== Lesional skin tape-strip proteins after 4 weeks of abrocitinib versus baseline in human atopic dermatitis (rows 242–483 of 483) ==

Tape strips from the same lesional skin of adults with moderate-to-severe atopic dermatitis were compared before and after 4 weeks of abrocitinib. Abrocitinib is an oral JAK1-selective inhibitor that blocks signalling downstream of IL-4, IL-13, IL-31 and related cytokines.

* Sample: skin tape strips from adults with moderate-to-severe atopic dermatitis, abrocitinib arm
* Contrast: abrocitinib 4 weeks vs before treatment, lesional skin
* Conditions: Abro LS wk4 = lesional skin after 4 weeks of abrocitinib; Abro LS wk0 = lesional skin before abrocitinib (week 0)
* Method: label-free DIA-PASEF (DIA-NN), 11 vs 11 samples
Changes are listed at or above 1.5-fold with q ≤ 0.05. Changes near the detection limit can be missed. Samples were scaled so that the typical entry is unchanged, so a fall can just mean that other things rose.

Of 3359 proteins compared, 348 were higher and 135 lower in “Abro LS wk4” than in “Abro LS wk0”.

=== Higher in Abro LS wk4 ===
* SERPINB6	2.5×
* ZG16B	2.5×
* GNPDA2	2.5×
* KCTD5	2.5×
* DLD	2.5×
* COPB2	2.5×
* PSMA7	2.5×
* A2ML1	2.5×
* PSMA1	2.4×
* SPINK5	2.4×
* SOD3	2.4×
* SMPD1	2.4×
* SIGMAR1	2.4×
* CPA4	2.4×
* GNS	2.4×
* ABHD12B	2.4×
* GBA1	2.4×
* CSTA	2.4×
* ALOX12B	2.4×
* SOD1	2.4×
* DSC1	2.4×
* PSMA6	2.4×
* NCSTN	2.4×
* ARG1	2.3×
* SBSN	2.3×
* PTPN13	2.3×
* IL37	2.3×
* PCYOX1	2.3×
* PSMB6	2.3×
* NEU1	2.3×
* VPS18	2.3×
* ARHGAP29	2.3×
* EEPD1	2.3×
* EFR3A	2.3×
* CTBS	2.3×
* IMPA2	2.3×
* MYCBP2	2.3×
* TUFT1	2.3×
* SCARB2	2.3×
* PSMB4	2.3×
* TGM1	2.3×
* RO60	2.3×
* PRPF3	2.3×
* ESYT3	2.3×
* GNA15	2.3×
* TOLLIP	2.2×
* CPNE3	2.2×
* ALAD	2.2×
* MROH6	2.2×
* TGM5	2.2×
* SMPDL3A	2.2×
* CTSB	2.2×
* ECM1	2.2×
* PADI1	2.2×
* NPC2	2.2×
* DAG1	2.2×
* PLCXD1	2.2×
* CARMIL1	2.2×
* S100A16	2.2×
* PURA	2.2×
* HSD17B8	2.2×
* S100A14	2.2×
* KRT80	2.2×
* GPLD1	2.2×
* LHPP	2.2×
* DSG1	2.2×
* KRT5	2.2×
* KLK7	2.2×
* DDAH1	2.1×
* MMP7	2.1×
* QPCT	2.1×
* PLSCR3	2.1×
* DLST	2.1×
* IAH1	2.1×
* CAMK2G	2.1×
* CDSN	2.1×
* SDR9C7	2.1×
* KRT23	2.1×
* PRDX4	2.1×
* TMPRSS13	2.1×
* GSDMA	2.1×
* TXNL4A	2.1×
* SLURP2	2.1×
* GPT	2.1×
* FAHD1	2.1×
* NUDT5	2.1×
* NPC1	2.1×
* GNPAT	2.1×
* CPVL	2.1×
* SIDT2	2×
* ARSA	2×
* CBR4	2×
* PURB	2×
* IL36G	2×
* LSR	2×
* FUCA2	2×
* PSMA4	2×
* PSMB3	2×
* MTAP	2×
* KLK10	2×
* CD207	2×
* PLD3	2×
* GNB1	2×
* CAMK2D	2×
* ANXA2	2×
* CAPNS2	2×
* GDA	2×
* SNAP29	2×
* PSMB1	2×
* GNA13	2×
* NMNAT1	2×
* PSMB2	2×
* PSMB8	2×
* PLBD2	2×
* LNPEP	2×
* PSMA2	1.9×
* IL1R2	1.9×
* GNA11	1.9×
* APEH	1.9×
* MCCC2	1.9×
* CNP	1.9×
* MAN2B1	1.9×
* RNASE7	1.9×
* SMPD3	1.9×
* KRT71	1.9×
* CRISPLD2	1.9×
* ABRAXAS2	1.9×
* VPS41	1.9×
* PCBD1	1.9×
* PLCD3	1.9×
* VAC14	1.9×
* DPP4	1.9×
* AGO1	1.9×
* GNPNAT1	1.9×
* DNASE1L2	1.9×
* YOD1	1.9×
* GNPDA1	1.9×
* PRDX3	1.8×
* DMBT1	1.8×
* DECR1	1.8×
* PAICS	1.8×
* ALOX12	1.8×
* NIF3L1	1.8×
* TRIM62	1.8×
* KLK14	1.8×
* MANF	1.8×
* TMEM14C	1.8×
* SEMA7A	1.8×
* DIABLO	1.8×
* SERPINB8	1.8×
* USP7	1.8×
* SSR1	1.8×
* FAM8A1	1.8×
* NIPSNAP3A	1.8×
* PRELID3B	1.8×
* PIP5K1A	1.8×
* ELOVL4	1.8×
* USE1	1.8×
* MAN2C1	1.8×
* TMED7	1.8×
* ERMP1	1.8×
* YKT6	1.8×
* NME3	1.8×
* DHRS11	1.8×
* IL36B	1.8×
* MAPK8	1.8×
* LIPA	1.8×
* TMED4	1.8×
* HERC4	1.8×
* DECR2	1.7×
* EXOC8	1.7×
* GNAQ	1.7×
* ABHD17B	1.7×
* PRKCH	1.7×
* KRT15	1.7×
* HEBP2	1.7×
* PLD2	1.7×
* ACER1	1.7×
* SYNGR1	1.7×
* HYI	1.7×
* IMPDH2	1.7×
* TRPM4	1.7×
* TM9SF3	1.7×
* KCTD4	1.7×
* VKORC1L1	1.7×
* APIP	1.7×
* QSOX1	1.7×
* DIP2A	1.6×
* PITHD1	1.6×
* GART	1.6×
* RASAL1	1.6×
* CAPN1	1.6×
* ATP6AP1	1.6×
* STX4	1.6×
* HSPA2	1.6×
* PTGS1	1.6×
* ITGB4	1.6×
* ANXA11	1.6×
* VWA5A	1.6×
* PLA2G4E	1.6×
* PEF1	1.6×
* MAN2A1	1.6×
* DDB1	1.6×
* RALA	1.6×
* TMEM43	1.6×
* CNNM4	1.6×
* ASL	1.6×
* EPHX3	1.6×
* NRM	1.6×
* SYNE2	1.6×
* SMAP2	1.6×
* SLC35F6	1.6×
* ZZEF1	1.6×
* CD109	1.6×
* MGAT1	1.6×
* GSR	1.6×
* BPIFC	1.5×
* DDX6	1.5×
* EMC1	1.5×
* GDE1	1.5×
* GALNT1	1.5×
* VCL	1.5×
* PEX11B	1.5×
* HSD17B4	1.5×
* COMMD10	1.5×
* KRT24	1.5×
* PSMB9	1.5×

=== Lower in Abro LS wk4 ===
* PYGL	1.6×
* PHGDH	1.6×
* RAB3D	1.6×
* ESYT1	1.6×
* GMPPB	1.6×
* RAB11B	1.6×
* CASP7	1.6×
* HSPA4L	1.5×
* GSTP1	1.5×
* CKB	1.5×
* SLC25A11	1.5×
* PDIA3	1.5×
* OAS3	1.5×
* PCMT1	1.5×
* NAMPT	1.5×